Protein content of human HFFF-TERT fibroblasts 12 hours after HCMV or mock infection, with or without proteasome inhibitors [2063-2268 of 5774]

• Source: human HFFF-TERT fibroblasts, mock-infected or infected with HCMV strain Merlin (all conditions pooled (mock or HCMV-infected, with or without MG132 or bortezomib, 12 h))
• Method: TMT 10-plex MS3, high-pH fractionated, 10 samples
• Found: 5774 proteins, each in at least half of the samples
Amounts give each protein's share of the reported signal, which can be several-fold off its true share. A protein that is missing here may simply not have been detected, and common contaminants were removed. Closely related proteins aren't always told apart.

| rank | symbol | protein | matched species | amount (%) |
| --- | --- | --- | --- | --- |
| 2063 | AP3S1 | AP-3 complex subunit sigma-1 | Homo sapiens | 0.011 |
| 2064 | COX5B | Cytochrome c oxidase subunit 5B, mitochondrial | Homo sapiens | 0.011 |
| 2065 | MYD88 | Myeloid differentiation primary response protein MyD88 | Homo sapiens | 0.011 |
| 2066 | PRRC1 | Protein PRRC1 | Homo sapiens | 0.011 |
| 2067 | GLG1 | Golgi apparatus protein 1 | Homo sapiens | 0.011 |
| 2068 | PHF3 | PHD finger protein 3 | Homo sapiens | 0.011 |
| 2069 | MON2 | Protein MON2 homolog | Homo sapiens | 0.011 |
| 2070 | ILKAP | Integrin-linked kinase-associated serine/threonine phosphatase 2C | Homo sapiens | 0.011 |
| 2071 | SH3BGRL3 | SH3 domain-binding glutamic acid-rich-like protein 3 | Homo sapiens | 0.011 |
| 2072 | NOL10 | Nucleolar protein 10 | Homo sapiens | 0.011 |
| 2073 | MRPS28 | Small ribosomal subunit protein bS1m | Homo sapiens | 0.011 |
| 2074 | ASAP1 | Arf-GAP with SH3 domain, ANK repeat and PH domain-containing protein 1 | Homo sapiens | 0.011 |
| 2075 | CCDC22 | Coiled-coil domain-containing protein 22 | Homo sapiens | 0.011 |
| 2076 | FHIP2A | FHF complex subunit HOOK interacting protein 2A | Homo sapiens | 0.011 |
| 2077 | MRPS5 | Small ribosomal subunit protein uS5m | Homo sapiens | 0.011 |
| 2078 | CIT | Citron Rho-interacting kinase | Homo sapiens | 0.011 |
| 2079 | PNPO | Pyridoxine-5'-phosphate oxidase | Homo sapiens | 0.011 |
| 2080 | CD2AP | CD2-associated protein | Homo sapiens | 0.011 |
| 2081 | CD63 | CD63 antigen | Homo sapiens | 0.011 |
| 2082 | ASH1L | Histone-lysine N-methyltransferase ASH1L | Homo sapiens | 0.011 |
| 2083 | SRGAP2 | SLIT-ROBO Rho GTPase-activating protein 2 | Homo sapiens | 0.011 |
| 2084 | PPIP5K2 | Inositol hexakisphosphate and diphosphoinositol-pentakisphosphate kinase 2 | Homo sapiens | 0.011 |
| 2085 | IDH3A | Isocitrate dehydrogenase [NAD] subunit alpha, mitochondrial | Homo sapiens | 0.011 |
| 2086 | WNT5A | Protein Wnt-5a | Homo sapiens | 0.011 |
| 2087 | PDCD5 | Programmed cell death protein 5 | Homo sapiens | 0.011 |
| 2088 | MCCC1 | Methylcrotonoyl-CoA carboxylase subunit alpha, mitochondrial | Homo sapiens | 0.011 |
| 2089 | SPR | Sepiapterin reductase | Homo sapiens | 0.011 |
| 2090 | XPO7 | Exportin-7 | Homo sapiens | 0.011 |
| 2091 | CFAP298 | Cilia- and flagella-associated protein 298 | Homo sapiens | 0.011 |
| 2092 | UBE4A | Ubiquitin conjugation factor E4 A | Homo sapiens | 0.011 |
| 2093 | GTF3C5 | General transcription factor 3C polypeptide 5 | Homo sapiens | 0.011 |
| 2094 | MAP2K3 | Dual specificity mitogen-activated protein kinase kinase 3 | Homo sapiens | 0.011 |
| 2095 | WDR36 | WD repeat-containing protein 36 | Homo sapiens | 0.011 |
| 2096 | ATXN2 | Ataxin-2 | Homo sapiens | 0.011 |
| 2097 | GNPAT | Dihydroxyacetone phosphate acyltransferase | Homo sapiens | 0.011 |
| 2098 | BPTF | Nucleosome-remodeling factor subunit BPTF | Homo sapiens | 0.011 |
| 2099 | FAM3C | Protein FAM3C | Homo sapiens | 0.011 |
| 2100 | CPNE2 | Copine-2 | Homo sapiens | 0.011 |
| 2101 | USP11 | Ubiquitin carboxyl-terminal hydrolase 11 | Homo sapiens | 0.011 |
| 2102 | EXOC3 | Exocyst complex component 3 | Homo sapiens | 0.011 |
| 2103 | ARID1B | AT-rich interactive domain-containing protein 1B | Homo sapiens | 0.011 |
| 2104 | US22 | Tegument protein US22 | Human cytomegalovirus | 0.011 |
| 2105 | ASCC2 | Activating signal cointegrator 1 complex subunit 2 | Homo sapiens | 0.011 |
| 2106 | LIG3 | DNA ligase 3 | Homo sapiens | 0.011 |
| 2107 | TSC1 | Hamartin | Homo sapiens | 0.011 |
| 2108 | GCC1 | GRIP and coiled-coil domain-containing protein 1 | Homo sapiens | 0.011 |
| 2109 | GPC1 | Glypican-1 | Homo sapiens | 0.011 |
| 2110 | MSH3 | DNA mismatch repair protein Msh3 | Homo sapiens | 0.011 |
| 2111 | MAP2K4 | Dual specificity mitogen-activated protein kinase kinase 4 | Homo sapiens | 0.011 |
| 2112 | CLPP | ATP-dependent Clp protease proteolytic subunit, mitochondrial | Homo sapiens | 0.011 |
| 2113 | STT3A | Dolichyl-diphosphooligosaccharide--protein glycosyltransferase subunit STT3A | Homo sapiens | 0.011 |
| 2114 | RPL35 | Large ribosomal subunit protein uL29 | Homo sapiens | 0.011 |
| 2115 | MYG1 | MYG1 exonuclease | Homo sapiens | 0.011 |
| 2116 | PACSIN3 | Protein kinase C and casein kinase substrate in neurons protein 3 | Homo sapiens | 0.011 |
| 2117 | NEDD4 | E3 ubiquitin-protein ligase NEDD4 | Homo sapiens | 0.011 |
| 2118 | TGM2 | Protein-glutamine gamma-glutamyltransferase 2 | Homo sapiens | 0.011 |
| 2119 | DDX56 | Probable ATP-dependent RNA helicase DDX56 | Homo sapiens | 0.011 |
| 2120 | GIGYF2 | GRB10-interacting GYF protein 2 | Homo sapiens | 0.011 |
| 2121 | ACOX1 | Peroxisomal acyl-coenzyme A oxidase 1 | Homo sapiens | 0.011 |
| 2122 | RELA | Transcription factor p65 | Homo sapiens | 0.011 |
| 2123 | SPEN | Msx2-interacting protein | Homo sapiens | 0.011 |
| 2124 | AKAP12 | A-kinase anchor protein 12 | Homo sapiens | 0.011 |
| 2125 | SOD1 | Superoxide dismutase [Cu-Zn] | Homo sapiens | 0.011 |
| 2126 | CHERP | Calcium homeostasis endoplasmic reticulum protein | Homo sapiens | 0.011 |
| 2127 | SRSF11 | Serine/arginine-rich splicing factor 11 | Homo sapiens | 0.011 |
| 2128 | PRKG1 | cGMP-dependent protein kinase 1 | Homo sapiens | 0.011 |
| 2129 | UBA5 | Ubiquitin-like modifier-activating enzyme 5 | Homo sapiens | 0.011 |
| 2130 | NT5C3A | Cytosolic 5'-nucleotidase 3A | Homo sapiens | 0.011 |
| 2131 | SH3GL1 | Endophilin-A2 | Homo sapiens | 0.011 |
| 2132 | AZIN1 | Antizyme inhibitor 1 | Homo sapiens | 0.011 |
| 2133 | CGGBP1 | CGG triplet repeat-binding protein 1 | Homo sapiens | 0.011 |
| 2134 | SOWAHC | Ankyrin repeat domain-containing protein SOWAHC | Homo sapiens | 0.011 |
| 2135 | DIAPH2 | Protein diaphanous homolog 2 | Homo sapiens | 0.011 |
| 2136 | ARHGEF40 | Rho guanine nucleotide exchange factor 40 | Homo sapiens | 0.011 |
| 2137 | SRPRB | Signal recognition particle receptor subunit beta | Homo sapiens | 0.011 |
| 2138 | RNPS1 | RNA-binding protein with serine-rich domain 1 | Homo sapiens | 0.011 |
| 2139 | QKI | KH domain-containing RNA-binding protein QKI | Homo sapiens | 0.011 |
| 2140 | ATP1A3 | Sodium/potassium-transporting ATPase subunit alpha-3 | Homo sapiens | 0.011 |
| 2141 | UFSP2 | Ufm1-specific protease 2 | Homo sapiens | 0.011 |
| 2142 | PPP1R18 | Phostensin | Homo sapiens | 0.011 |
| 2143 | SNTB2 | Beta-2-syntrophin | Homo sapiens | 0.011 |
| 2144 | HTT | Huntingtin | Homo sapiens | 0.011 |
| 2145 | EIF4H | Eukaryotic translation initiation factor 4H | Homo sapiens | 0.011 |
| 2146 | FAM50A | Protein FAM50A | Homo sapiens | 0.011 |
| 2147 | SMARCE1 | SWI/SNF-related matrix-associated actin-dependent regulator of chromatin subfamily E member 1 | Homo sapiens | 0.011 |
| 2148 | PEPD | Xaa-Pro dipeptidase | Homo sapiens | 0.011 |
| 2149 | DNAJB11 | DnaJ homolog subfamily B member 11 | Homo sapiens | 0.011 |
| 2150 | LRRFIP2 | Leucine-rich repeat flightless-interacting protein 2 | Homo sapiens | 0.011 |
| 2151 | PLEKHO2 | Pleckstrin homology domain-containing family O member 2 | Homo sapiens | 0.011 |
| 2152 | ENAH | Protein enabled homolog | Homo sapiens | 0.011 |
| 2153 | TEX264 | Testis-expressed protein 264 | Homo sapiens | 0.011 |
| 2154 | SEC24A | Protein transport protein Sec24A | Homo sapiens | 0.011 |
| 2155 | MRPL46 | Large ribosomal subunit protein mL46 | Homo sapiens | 0.011 |
| 2156 | AASDHPPT | L-aminoadipate-semialdehyde dehydrogenase-phosphopantetheinyl transferase | Homo sapiens | 0.011 |
| 2157 | INTS3 | Integrator complex subunit 3 | Homo sapiens | 0.011 |
| 2158 | SLC25A1 | Tricarboxylate transport protein, mitochondrial | Homo sapiens | 0.011 |
| 2159 | NDUFV2 | NADH dehydrogenase [ubiquinone] flavoprotein 2, mitochondrial | Homo sapiens | 0.011 |
| 2160 | RBM15B | Putative RNA-binding protein 15B | Homo sapiens | 0.011 |
| 2161 | COL11A1 | Collagen alpha-1(XI) chain | Homo sapiens | 0.011 |
| 2162 | ABCF3 | ATP-binding cassette sub-family F member 3 | Homo sapiens | 0.011 |
| 2163 | MAPKAP1 | Target of rapamycin complex 2 subunit MAPKAP1 | Homo sapiens | 0.011 |
| 2164 | SIPA1L3 | Signal-induced proliferation-associated 1-like protein 3 | Homo sapiens | 0.011 |
| 2165 | GPHN | Gephyrin | Homo sapiens | 0.011 |
| 2166 | ITGA6 | Integrin alpha-6 | Homo sapiens | 0.011 |
| 2167 | GRSF1 | G-rich sequence factor 1 | Homo sapiens | 0.011 |
| 2168 | STAU1 | Double-stranded RNA-binding protein Staufen homolog 1 | Homo sapiens | 0.011 |
| 2169 | MORC2 | ATPase MORC2 | Homo sapiens | 0.011 |
| 2170 | PDPR | Pyruvate dehydrogenase phosphatase regulatory subunit, mitochondrial | Homo sapiens | 0.011 |
| 2171 | SDF4 | 45 kDa calcium-binding protein | Homo sapiens | 0.011 |
| 2172 | CARM1 | Histone-arginine methyltransferase CARM1 | Homo sapiens | 0.011 |
| 2173 | MAP3K20 | Mitogen-activated protein kinase kinase kinase 20 | Homo sapiens | 0.011 |
| 2174 | DENND4C | DENN domain-containing protein 4C | Homo sapiens | 0.011 |
| 2175 | MRPL47 | Large ribosomal subunit protein uL29m | Homo sapiens | 0.011 |
| 2176 | COMMD9 | COMM domain-containing protein 9 | Homo sapiens | 0.011 |
| 2177 | ACSL1 | Long-chain-fatty-acid--CoA ligase 1 | Homo sapiens | 0.011 |
| 2178 | RUFY3 | Protein RUFY3 | Homo sapiens | 0.011 |
| 2179 | NFKB1 | Nuclear factor NF-kappa-B p105 subunit | Homo sapiens | 0.011 |
| 2180 | KIF1B | Kinesin-like protein KIF1B | Homo sapiens | 0.011 |
| 2181 | RECQL5 | ATP-dependent DNA helicase Q5 | Homo sapiens | 0.011 |
| 2182 | PSMB2 | Proteasome subunit beta type-2 | Homo sapiens | 0.011 |
| 2183 | UL112/UL113 | Early phosphoprotein p84 | Human cytomegalovirus | 0.011 |
| 2184 | HPCAL1 | Hippocalcin-like protein 1 | Homo sapiens | 0.011 |
| 2185 | USP28 | Ubiquitin carboxyl-terminal hydrolase 28 | Homo sapiens | 0.011 |
| 2186 | ACY1 | Aminoacylase-1 | Homo sapiens | 0.011 |
| 2187 | GNG12 | Guanine nucleotide-binding protein G(I)/G(S)/G(O) subunit gamma-12 | Homo sapiens | 0.011 |
| 2188 | TACC1 | Transforming acidic coiled-coil-containing protein 1 | Homo sapiens | 0.011 |
| 2189 | TNFAIP2 | Tumor necrosis factor alpha-induced protein 2 | Homo sapiens | 0.011 |
| 2190 | TRIP10 | Cdc42-interacting protein 4 | Homo sapiens | 0.011 |
| 2191 | ITGA1 | Integrin alpha-1 | Homo sapiens | 0.011 |
| 2192 | PLAA | Phospholipase A-2-activating protein | Homo sapiens | 0.011 |
| 2193 | MGST1 | Microsomal glutathione S-transferase 1 | Homo sapiens | 0.011 |
| 2194 | PIK3R4 | Phosphoinositide 3-kinase regulatory subunit 4 | Homo sapiens | 0.01 |
| 2195 | ACAD9 | Complex I assembly factor ACAD9, mitochondrial | Homo sapiens | 0.01 |
| 2196 | COL1A2 | Collagen alpha-2(I) chain | Homo sapiens | 0.01 |
| 2197 | BLOC1S1 | Biogenesis of lysosome-related organelles complex 1 subunit 1 | Homo sapiens | 0.01 |
| 2198 | NUP88 | Nuclear pore complex protein Nup88 | Homo sapiens | 0.01 |
| 2199 | GSDMD | Gasdermin-D | Homo sapiens | 0.01 |
| 2200 | XPOT | Exportin-T | Homo sapiens | 0.01 |
| 2201 | IFT25 | Intraflagellar transport protein 25 homolog | Homo sapiens | 0.01 |
| 2202 | FAF1 | FAS-associated factor 1 | Homo sapiens | 0.01 |
| 2203 | NOL9 | Polynucleotide 5'-hydroxyl-kinase NOL9 | Homo sapiens | 0.01 |
| 2204 | KIFBP | KIF-binding protein | Homo sapiens | 0.01 |
| 2205 | RBM14 | RNA-binding protein 14 | Homo sapiens | 0.01 |
| 2206 | ENDOD1 | Endonuclease domain-containing 1 protein | Homo sapiens | 0.01 |
| 2207 | FBXL18 | F-box/LRR-repeat protein 18 | Homo sapiens | 0.01 |
| 2208 | LYPLA2 | Acyl-protein thioesterase 2 | Homo sapiens | 0.01 |
| 2209 | MCAM | Cell surface glycoprotein MUC18 | Homo sapiens | 0.01 |
| 2210 | SCAF11 | Protein SCAF11 | Homo sapiens | 0.01 |
| 2211 | DOCK11 | Dedicator of cytokinesis protein 11 | Homo sapiens | 0.01 |
| 2212 | PIK3C3 | Phosphatidylinositol 3-kinase catalytic subunit type 3 | Homo sapiens | 0.01 |
| 2213 | L1CAM | Neural cell adhesion molecule L1 | Homo sapiens | 0.01 |
| 2214 | MFF | Mitochondrial fission factor | Homo sapiens | 0.01 |
| 2215 | RBM25 | RNA-binding protein 25 | Homo sapiens | 0.01 |
| 2216 | TMEM263 | Transmembrane protein 263 | Homo sapiens | 0.01 |
| 2217 | MED17 | Mediator of RNA polymerase II transcription subunit 17 | Homo sapiens | 0.01 |
| 2218 | HACD3 | Very-long-chain (3R)-3-hydroxyacyl-CoA dehydratase 3 | Homo sapiens | 0.01 |
| 2219 | SMURF2 | E3 ubiquitin-protein ligase SMURF2 | Homo sapiens | 0.01 |
| 2220 | THYN1 | Thymocyte nuclear protein 1 | Homo sapiens | 0.01 |
| 2221 | AGFG1 | Arf-GAP domain and FG repeat-containing protein 1 | Homo sapiens | 0.01 |
| 2222 | SMARCB1 | SWI/SNF-related matrix-associated actin-dependent regulator of chromatin subfamily B member 1 | Homo sapiens | 0.01 |
| 2223 | INPP5B | Type II inositol 1,4,5-trisphosphate 5-phosphatase | Homo sapiens | 0.01 |
| 2224 | VPS28 | Vacuolar protein sorting-associated protein 28 homolog | Homo sapiens | 0.01 |
| 2225 | MPHOSPH10 | U3 small nucleolar ribonucleoprotein protein MPP10 | Homo sapiens | 0.01 |
| 2226 | CEP250 | Centrosome-associated protein CEP250 | Homo sapiens | 0.01 |
| 2227 | RPL19 | Large ribosomal subunit protein eL19 | Homo sapiens | 0.01 |
| 2228 | CHID1 | Chitinase domain-containing protein 1 | Homo sapiens | 0.01 |
| 2229 | COMMD3 | COMM domain-containing protein 3 | Homo sapiens | 0.01 |
| 2230 | TIMM50 | Mitochondrial import inner membrane translocase subunit TIM50 | Homo sapiens | 0.01 |
| 2231 | MAN2B1 | Lysosomal alpha-mannosidase | Homo sapiens | 0.01 |
| 2232 | BCAR1 | Breast cancer anti-estrogen resistance protein 1 | Homo sapiens | 0.01 |
| 2233 | PRKACB | cAMP-dependent protein kinase catalytic subunit beta | Homo sapiens | 0.01 |
| 2234 | ARF4 | ADP-ribosylation factor 4 | Homo sapiens | 0.01 |
| 2235 | RRAS2 | Ras-related protein R-Ras2 | Homo sapiens | 0.01 |
| 2236 | SPTBN2 | Spectrin beta chain, non-erythrocytic 2 | Homo sapiens | 0.01 |
| 2237 | RANBP3 | Ran-binding protein 3 | Homo sapiens | 0.01 |
| 2238 | POLR2L | DNA-directed RNA polymerases I, II, and III subunit RPABC5 | Homo sapiens | 0.01 |
| 2239 | ADAM10 | Disintegrin and metalloproteinase domain-containing protein 10 | Homo sapiens | 0.01 |
| 2240 | PANK4 | 4'-phosphopantetheine phosphatase | Homo sapiens | 0.01 |
| 2241 | SPECC1L | Cytospin-A | Homo sapiens | 0.01 |
| 2242 | SBNO1 | Protein strawberry notch homolog 1 | Homo sapiens | 0.01 |
| 2243 | POLR2E | DNA-directed RNA polymerases I, II, and III subunit RPABC1 | Homo sapiens | 0.01 |
| 2244 | UBR5 | E3 ubiquitin-protein ligase UBR5 | Homo sapiens | 0.01 |
| 2245 | PNKP | Bifunctional polynucleotide phosphatase/kinase | Homo sapiens | 0.01 |
| 2246 | FEZ2 | Fasciculation and elongation protein zeta-2 | Homo sapiens | 0.01 |
| 2247 | NCAPG | Condensin complex subunit 3 | Homo sapiens | 0.01 |
| 2248 | PON2 | Serum paraoxonase/arylesterase 2 | Homo sapiens | 0.01 |
| 2249 | MRPS17 | Small ribosomal subunit protein uS17m | Homo sapiens | 0.01 |
| 2250 | HSPA12A | Heat shock 70 kDa protein 12A | Homo sapiens | 0.01 |
| 2251 | GNB1 | Guanine nucleotide-binding protein G(I)/G(S)/G(T) subunit beta-1 | Homo sapiens | 0.01 |
| 2252 | ITGB5 | Integrin beta-5 | Homo sapiens | 0.01 |
| 2253 | GRB2 | Growth factor receptor-bound protein 2 | Homo sapiens | 0.01 |
| 2254 | CSTF2T | Cleavage stimulation factor subunit 2 tau variant | Homo sapiens | 0.01 |
| 2255 | PRPSAP1 | Phosphoribosyl pyrophosphate synthase-associated protein 1 | Homo sapiens | 0.01 |
| 2256 | PLCD1 | 1-phosphatidylinositol 4,5-bisphosphate phosphodiesterase delta-1 | Homo sapiens | 0.01 |
| 2257 | MVK | Mevalonate kinase | Homo sapiens | 0.01 |
| 2258 | UBLCP1 | Ubiquitin-like domain-containing CTD phosphatase 1 | Homo sapiens | 0.01 |
| 2259 | NUB1 | NEDD8 ultimate buster 1 | Homo sapiens | 0.01 |
| 2260 | COG7 | Conserved oligomeric Golgi complex subunit 7 | Homo sapiens | 0.01 |
| 2261 | RAB18 | Ras-related protein Rab-18 | Homo sapiens | 0.01 |
| 2262 | RBMX | RNA-binding motif protein, X chromosome | Homo sapiens | 0.01 |
| 2263 | CPSF1 | Cleavage and polyadenylation specificity factor subunit 1 | Homo sapiens | 0.01 |
| 2264 | GLE1 | mRNA export factor GLE1 | Homo sapiens | 0.01 |
| 2265 | GAPVD1 | GTPase-activating protein and VPS9 domain-containing protein 1 | Homo sapiens | 0.01 |
| 2266 | ATRX | Transcriptional regulator ATRX | Homo sapiens | 0.01 |
| 2267 | STING1 | Stimulator of interferon genes protein | Homo sapiens | 0.01 |
| 2268 | WDR91 | WD repeat-containing protein 91 | Homo sapiens | 0.01 |